## Rattus norvegicus Formin 1 (Fmn1)

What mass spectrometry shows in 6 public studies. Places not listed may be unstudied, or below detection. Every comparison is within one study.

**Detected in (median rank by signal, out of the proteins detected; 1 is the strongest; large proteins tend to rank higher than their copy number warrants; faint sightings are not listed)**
• cultured neuronal cells | no. 3000 of 6300 (1 study)
• frontal cortex | no. 3500 of 6700 (1 study)
• cerebellum molecular layer | no. 3300 of 5100 (1 study)
• cerebellar white matter | no. 3200 of 4900 (1 study)
• NR8383 cells | no. 3800 of 6000 (1 study)

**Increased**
• Tbx18 transduction vs GFP transduction [neonatal rat ventricular myocytes in culture]: 1.5× (n=5)

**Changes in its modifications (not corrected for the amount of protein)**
• S589 phosphorylation (D4A7C2): thapsigargin vs untreated [differentiated rat L6 myotubes]: 1.5× lower (n=4)